DCP5-L Decapping 5-like protein, Arabidopsis thaliana

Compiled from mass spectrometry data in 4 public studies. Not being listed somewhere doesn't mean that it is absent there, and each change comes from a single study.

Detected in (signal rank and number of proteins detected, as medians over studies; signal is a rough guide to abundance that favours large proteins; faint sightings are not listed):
mature pollen: #1800 of 3700 (1 study)
seedling: #3100 of 5800 (1 study)
whole plant: #4800 of 10000 (1 study)

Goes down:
96 h white light vs 0 h (etiolated), in whole seedlings of Arabidopsis thaliana Col-0 grown 3 days in the dark: 2.2x (n=3)